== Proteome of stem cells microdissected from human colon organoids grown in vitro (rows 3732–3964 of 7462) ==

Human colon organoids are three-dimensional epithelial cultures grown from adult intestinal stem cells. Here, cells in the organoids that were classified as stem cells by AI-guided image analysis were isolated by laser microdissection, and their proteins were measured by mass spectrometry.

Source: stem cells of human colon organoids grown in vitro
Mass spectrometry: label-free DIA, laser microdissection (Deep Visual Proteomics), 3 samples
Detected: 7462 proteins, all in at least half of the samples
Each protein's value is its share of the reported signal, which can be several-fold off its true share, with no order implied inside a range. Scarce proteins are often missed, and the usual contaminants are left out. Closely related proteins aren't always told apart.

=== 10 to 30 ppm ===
ADAM17 (Disintegrin and metalloproteinase domain-containing protein 17) [P78536]; AKT1S1 (Proline-rich AKT1 substrate 1) [Q96B36]; ALG2 (Alpha-1,3/1,6-mannosyltransferase ALG2) [Q9H553]; ALG9 (Alpha-1,2-mannosyltransferase ALG9) [Q9H6U8]; ALOX12 (Polyunsaturated fatty acid lipoxygenase ALOX12) [P18054]; ANAPC7 (Anaphase-promoting complex subunit 7) [Q9UJX3]; APIP (Methylthioribulose-1-phosphate dehydratase) [Q96GX9]; ARHGAP27 (Rho GTPase-activating protein 27) [Q6ZUM4]; ARHGEF12 (Rho guanine nucleotide exchange factor 12) [Q9NZN5]; ARIH1 (E3 ubiquitin-protein ligase ARIH1) [Q9Y4X5]; ARL15 (ADP-ribosylation factor-like protein 15) [Q9NXU5]; ASB15 (Ankyrin repeat and SOCS box protein 15) [Q8WXK1]; ATOX1 (Copper transport protein ATOX1) [O00244]; ATP2B3 (Plasma membrane calcium-transporting ATPase 3) [Q16720]; ATP6V1D (V-type proton ATPase subunit D) [Q9Y5K8]; ATPAF1 (ATP synthase mitochondrial F1 complex assembly factor 1) [Q5TC12]; ATR (Serine/threonine-protein kinase ATR) [Q13535]; BABAM2 (BRISC and BRCA1-A complex member 2) [Q9NXR7]; BCS1L (Mitochondrial chaperone BCS1) [Q9Y276]; BLVRA (Biliverdin reductase A) [P53004]; BOD1L1 (Biorientation of chromosomes in cell division protein 1-like 1) [Q8NFC6]; BUD13 (BUD13 homolog) [Q9BRD0]; CARMIL2 (Capping protein, Arp2/3 and myosin-I linker protein 2) [Q6F5E8]; CASD1 (N-acetylneuraminate (7)9-O-acetyltransferase) [Q96PB1]; CCNB1 (G2/mitotic-specific cyclin-B1) [P14635]; CDKN2AIPNL (CDKN2AIP N-terminal-like protein) [Q96HQ2]; CEP131 (Centrosomal protein of 131 kDa) [Q9UPN4]; CEP290 (Centrosomal protein of 290 kDa) [O15078]; CEP44 (Centrosomal protein of 44 kDa) [Q9C0F1].
CHMP7 (Charged multivesicular body protein 7) [Q8WUX9]; CKS2 (Cyclin-dependent kinases regulatory subunit 2) [P33552]; CLMN (Calmin) [Q96JQ2]; CNNM3 (Metal transporter CNNM3) [Q8NE01]; COA7 (Cytochrome c oxidase assembly factor 7) [Q96BR5]; COL4A2 (Collagen alpha-2(IV) chain) [P08572]; COMMD10 (COMM domain-containing protein 10) [Q9Y6G5]; COPZ2 (Coatomer subunit zeta-2) [Q9P299]; CORO2A (Coronin-2A) [Q92828]; COX16 (Cytochrome c oxidase assembly protein COX16 homolog, mitochondrial) [Q9P0S2]; CSNK1G3 (Casein kinase I isoform gamma-3) [Q9Y6M4]; CTDP1 (RNA polymerase II subunit A C-terminal domain phosphatase) [Q9Y5B0]; CTNNA2 (Catenin alpha-2) [P26232]; DCAF8 (DDB1- and CUL4-associated factor 8) [Q5TAQ9]; DDC (Aromatic-L-amino-acid decarboxylase) [P20711]; DDX28 (Probable ATP-dependent RNA helicase DDX28) [Q9NUL7]; DDX49 (Probable ATP-dependent RNA helicase DDX49) [Q9Y6V7]; DEPTOR (DEP domain-containing mTOR-interacting protein) [Q8TB45]; DHRS7B (Dehydrogenase/reductase SDR family member 7B) [Q6IAN0]; DHTKD1 (2-oxoadipate dehydrogenase complex component E1) [Q96HY7]; DHX38 (Pre-mRNA-splicing factor ATP-dependent RNA helicase PRP16) [Q92620]; DOCK1 (Dedicator of cytokinesis protein 1) [Q14185]; DOCK5 (Dedicator of cytokinesis protein 5) [Q9H7D0]; DPH2 (2-(3-amino-3-carboxypropyl)histidine synthase subunit 2) [Q9BQC3]; DST (Dystonin) [Q03001]; DUS3L (tRNA-dihydrouridine(47) synthase [NAD(P)(+)]-like) [Q96G46]; DUT (Deoxyuridine 5'-triphosphate nucleotidohydrolase, mitochondrial) [P33316]; ECI2 (Enoyl-CoA delta isomerase 2) [O75521]; EHMT1 (Histone-lysine N-methyltransferase EHMT1) [Q9H9B1].
EIF1AD (Probable RNA-binding protein EIF1AD) [Q8N9N8]; EIF4G3 (Eukaryotic translation initiation factor 4 gamma 3) [O43432]; ELF1 (ETS-related transcription factor Elf-1) [P32519]; EPB41L3 (Band 4.1-like protein 3) [Q9Y2J2]; FAM107B (Protein FAM107B) [Q9H098]; FAM114A1 (Protein NOXP20) [Q8IWE2]; FARP1 (FERM, ARHGEF and pleckstrin domain-containing protein 1) [Q9Y4F1]; FASTKD2 (FAST kinase domain-containing protein 2, mitochondrial) [Q9NYY8]; FAT1 (Protocadherin Fat 1) [Q14517]; FOCAD (Focadhesin) [Q5VW36]; FTO (Alpha-ketoglutarate-dependent dioxygenase FTO) [Q9C0B1]; GALNT5 (Polypeptide N-acetylgalactosaminyltransferase 5) [Q7Z7M9]; GAS6 (Growth arrest-specific protein 6) [Q14393]; GEMIN4 (Gem-associated protein 4) [P57678]; GGA2 (ADP-ribosylation factor-binding protein GGA2) [Q9UJY4]; GLRX5 (Glutaredoxin-related protein 5, mitochondrial) [Q86SX6]; GOLGA7 (Golgin subfamily A member 7) [Q7Z5G4]; GPR107 (Protein GPR107) [Q5VW38]; GPSM2 (G-protein-signaling modulator 2) [P81274]; GSTA1 (Glutathione S-transferase A1) [P08263]; GTF3C4 (General transcription factor 3C polypeptide 4) [Q9UKN8]; HEATR5A (HEAT repeat-containing protein 5A) [Q86XA9]; HGD (Homogentisate 1,2-dioxygenase) [Q93099]; HNF1A (Hepatocyte nuclear factor 1-alpha) [P20823]; HOOK2 (Protein Hook homolog 2) [Q96ED9]; IMPA1 (Inositol monophosphatase 1) [P29218]; INTS2 (Integrator complex subunit 2) [Q9H0H0]; INTS6L (Integrator complex subunit 6-like) [Q5JSJ4]; INTS9 (Integrator complex subunit 9) [Q9NV88].
IRF2BP1 (Interferon regulatory factor 2-binding protein 1) [Q8IU81]; IRF9 (Interferon regulatory factor 9) [Q00978]; IRS2 (Insulin receptor substrate 2) [Q9Y4H2]; ISY1 (Pre-mRNA-splicing factor ISY1 homolog) [Q9ULR0]; ISYNA1 (Inositol-3-phosphate synthase 1) [Q9NPH2]; ITGA7 (Integrin alpha-7) [Q13683]; KBTBD11 (Kelch repeat and BTB domain-containing protein 11) [O94819]; KLC2 (Kinesin light chain 2) [Q9H0B6]; LACTB (Serine beta-lactamase-like protein LACTB, mitochondrial) [P83111]; LCMT1 (Leucine carboxyl methyltransferase 1) [Q9UIC8]; LMF1 (Lipase maturation factor 1) [Q96S06]; LPIN1 (Phosphatidate phosphatase LPIN1) [Q14693]; LRWD1 (Leucine-rich repeat and WD repeat-containing protein 1) [Q9UFC0]; LTV1 (Protein LTV1 homolog) [Q96GA3]; LYRM4 (LYR motif-containing protein 4) [Q9HD34]; MAOB (Amine oxidase [flavin-containing] B) [P27338]; MAP7D2 (MAP7 domain-containing protein 2) [Q96T17]; MAPK9 (Mitogen-activated protein kinase 9) [P45984]; MBD3 (Methyl-CpG-binding domain protein 3) [O95983]; MCMBP (Mini-chromosome maintenance complex-binding protein) [Q9BTE3]; MCTP1 (Multiple C2 and transmembrane domain-containing protein 1) [Q6DN14]; MDC1 (Mediator of DNA damage checkpoint protein 1) [Q14676]; MED24 (Mediator of RNA polymerase II transcription subunit 24) [O75448]; MED4 (Mediator of RNA polymerase II transcription subunit 4) [Q9NPJ6]; MEP1A (Meprin A subunit alpha) [Q16819]; MET (Hepatocyte growth factor receptor) [P08581]; METTL1 (tRNA (guanine-N(7)-)-methyltransferase) [Q9UBP6]; METTL16 (RNA N(6)-adenosine-methyltransferase METTL16) [Q86W50]; MGAT2 (Alpha-1,6-mannosyl-glycoprotein 2-beta-N-acetylglucosaminyltransferase) [Q10469].
MGME1 (Mitochondrial genome maintenance exonuclease 1) [Q9BQP7]; MID1 (E3 ubiquitin-protein ligase Midline-1) [O15344]; MMGT1 (ER membrane protein complex subunit 5) [Q8N4V1]; MRM1 (rRNA methyltransferase 1, mitochondrial) [Q6IN84]; MTA1 (Metastasis-associated protein MTA1) [Q13330]; MTIF2 (Translation initiation factor IF-2, mitochondrial) [P46199]; MTM1 (Myotubularin) [Q13496]; MUC1 (Mucin-1) [P15941]; NAA20 (N-alpha-acetyltransferase 20) [P61599]; NAAA (N-acylethanolamine-hydrolyzing acid amidase) [Q02083]; NEK7 (Serine/threonine-protein kinase Nek7) [Q8TDX7]; NEU2 (Sialidase-2) [Q9Y3R4]; NF2 (Merlin) [P35240]; NFIA (Nuclear factor 1 A-type) [Q12857]; NFYC (Nuclear transcription factor Y subunit gamma) [Q13952]; NHERF2 (Na(+)/H(+) exchange regulatory cofactor NHE-RF2) [Q15599]; NIF3L1 (NIF3-like protein 1) [Q9GZT8]; NMRAL1 (NmrA-like family domain-containing protein 1) [Q9HBL8]; NOC4L (Nucleolar complex protein 4 homolog) [Q9BVI4]; NOP10 (H/ACA ribonucleoprotein complex subunit 3) [Q9NPE3]; NOP53 (Ribosome biogenesis protein NOP53) [Q9NZM5]; NOXO1 (NADPH oxidase organizer 1) [Q8NFA2]; NRAS (GTPase NRas) [P01111]; NRDC (Nardilysin) [O43847]; NSUN4 (5-cytosine rRNA methyltransferase NSUN4) [Q96CB9]; OCLN (Occludin) [Q16625]; OSBPL10 (Oxysterol-binding protein-related protein 10) [Q9BXB5]; OTULINL (Inactive ubiquitin thioesterase OTULINL) [Q9NUU6]; PACS1 (Phosphofurin acidic cluster sorting protein 1) [Q6VY07].
PCDH1 (Protocadherin-1) [Q08174]; PDZD8 (PDZ domain-containing protein 8) [Q8NEN9]; PEX3 (Peroxisomal biogenesis factor 3) [P56589]; PGK2 (Phosphoglycerate kinase 2) [P07205]; PICK1 (PRKCA-binding protein) [Q9NRD5]; PIK3R1 (Phosphatidylinositol 3-kinase regulatory subunit alpha) [P27986]; PLCD3 (1-phosphatidylinositol 4,5-bisphosphate phosphodiesterase delta-3) [Q8N3E9]; PLEKHA7 (Pleckstrin homology domain-containing family A member 7) [Q6IQ23]; PNISR (Arginine/serine-rich protein PNISR) [Q8TF01]; PNKD (Probable thioesterase PNKD) [Q8N490]; POLD3 (DNA polymerase delta subunit 3) [Q15054]; POLR2I (DNA-directed RNA polymerase II subunit RPB9) [P36954]; POLR2K (DNA-directed RNA polymerases I, II, and III subunit RPABC4) [P53803]; POLR3F (DNA-directed RNA polymerase III subunit RPC6) [Q9H1D9]; PPIL2 (RING-type E3 ubiquitin-protein ligase PPIL2) [Q13356]; PPIP5K2 (Inositol hexakisphosphate and diphosphoinositol-pentakisphosphate kinase 2) [O43314]; PPP2R1B (Serine/threonine-protein phosphatase 2A 65 kDa regulatory subunit A beta isoform) [P30154]; PRRC2B (Protein PRRC2B) [Q5JSZ5]; PRSS23 (Serine protease 23) [O95084]; PRX (Periaxin) [Q9BXM0]; QRICH1 (Transcriptional regulator QRICH1) [Q2TAL8]; RAB20 (Ras-related protein Rab-20) [Q9NX57]; RABL3 (Rab-like protein 3) [Q5HYI8]; RALGAPB (Ral GTPase-activating protein subunit beta) [Q86X10]; RBBP5 (Retinoblastoma-binding protein 5) [Q15291]; RBCK1 (RanBP-type and C3HC4-type zinc finger-containing protein 1) [Q9BYM8]; RBM6 (RNA-binding protein 6) [P78332]; REEP6 (Receptor expression-enhancing protein 6) [Q96HR9]; RNF181 (E3 ubiquitin-protein ligase RNF181) [Q9P0P0].
RRP15 (RRP15-like protein) [Q9Y3B9]; RSBN1 (Lysine-specific demethylase 9) [Q5VWQ0]; RSF1 (Remodeling and spacing factor 1) [Q96T23]; SCAMP2 (Secretory carrier-associated membrane protein 2) [O15127]; SDHAF4 (Succinate dehydrogenase assembly factor 4, mitochondrial) [Q5VUM1]; SEC14L2 (SEC14-like protein 2) [O76054]; SEC61G (Protein transport protein Sec61 subunit gamma) [P60059]; SELENOI (Ethanolaminephosphotransferase 1) [Q9C0D9]; SF3B5 (Splicing factor 3B subunit 5) [Q9BWJ5]; SFXN4 (Sideroflexin-4) [Q6P4A7]; SH3BGRL (Adapter SH3BGRL) [O75368]; SH3D19 (SH3 domain-containing protein 19) [Q5HYK7]; SH3YL1 (SH3 domain-containing YSC84-like protein 1) [Q96HL8]; SLC25A12 (Electrogenic aspartate/glutamate antiporter SLC25A12, mitochondrial) [O75746]; SLC30A7 (Zinc transporter 7) [Q8NEW0]; SLC35A4 (SLC35A4 upstream open reading frame protein) [L0R6Q1]; SLC44A2 (Choline transporter-like protein 2) [Q8IWA5]; SLC67A1 (Solute carrier family 67 member A1) [Q96BI1]; SLU7 (Pre-mRNA-splicing factor SLU7) [O95391]; SMAD2 (Mothers against decapentaplegic homolog 2) [Q15796]; SMAD4 (Mothers against decapentaplegic homolog 4) [Q13485]; SMAD5 (Mothers against decapentaplegic homolog 5) [Q99717]; SMN1 (Survival motor neuron protein) [Q16637]; SNX15 (Sorting nexin-15) [Q9NRS6]; SORBS1 (Sorbin and SH3 domain-containing protein 1) [Q9BX66]; SP100 (Nuclear autoantigen Sp-100) [P23497]; SPATS2L (SPATS2-like protein) [Q9NUQ6]; SRFBP1 (Serum response factor-binding protein 1) [Q8NEF9]; SRP19 (Signal recognition particle 19 kDa protein) [P09132].
STK4 (Serine/threonine-protein kinase 4) [Q13043]; STRN4 (Striatin-4) [Q9NRL3]; SUOX (Sulfite oxidase, mitochondrial) [P51687]; TAMM41 (Phosphatidate cytidylyltransferase, mitochondrial) [Q96BW9]; TAOK3 (Serine/threonine-protein kinase TAO3) [Q9H2K8]; TFB2M (Dimethyladenosine transferase 2, mitochondrial) [Q9H5Q4]; TIMM17B (Mitochondrial import inner membrane translocase subunit Tim17-B) [O60830]; TIMM21 (Mitochondrial import inner membrane translocase subunit Tim21) [Q9BVV7]; TK1 (Thymidine kinase, cytosolic) [P04183]; TMEM9 (Proton-transporting V-type ATPase complex assembly regulator TMEM9) [Q9P0T7]; TNIK (TRAF2 and NCK-interacting protein kinase) [Q9UKE5]; TOE1 (Target of EGR1 protein 1) [Q96GM8]; TRAFD1 (TRAF-type zinc finger domain-containing protein 1) [O14545]; TRIM21 (E3 ubiquitin-protein ligase TRIM21) [P19474]; TRIP11 (Thyroid receptor-interacting protein 11) [Q15643]; TRMT11 (tRNA (guanine(10)-N(2))-methyltransferase TRMT11) [Q7Z4G4]; TRMT6 (tRNA (adenine(58)-N(1))-methyltransferase non-catalytic subunit TRM6) [Q9UJA5]; TSEN34 (tRNA-splicing endonuclease subunit Sen34) [Q9BSV6]; UBE2C (Ubiquitin-conjugating enzyme E2 C) [O00762]; UBE2T (Ubiquitin-conjugating enzyme E2 T) [Q9NPD8]; UBE2Z (Ubiquitin-conjugating enzyme E2 Z) [Q9H832]; UXT (Protein UXT) [Q9UBK9]; VMA12 (Vacuolar ATPase assembly protein VMA12) [Q8N511]; VPS11 (Vacuolar protein sorting-associated protein 11 homolog) [Q9H270]; VPS52 (Vacuolar protein sorting-associated protein 52 homolog) [Q8N1B4]; VWF (von Willebrand factor) [P04275]; WASHC5 (WASH complex subunit 5) [Q12768]; XPNPEP3 (Xaa-Pro aminopeptidase 3) [Q9NQH7]; ZDHHC20 (Palmitoyltransferase ZDHHC20) [Q5W0Z9].
ZNF22 (Zinc finger protein 22) [P17026].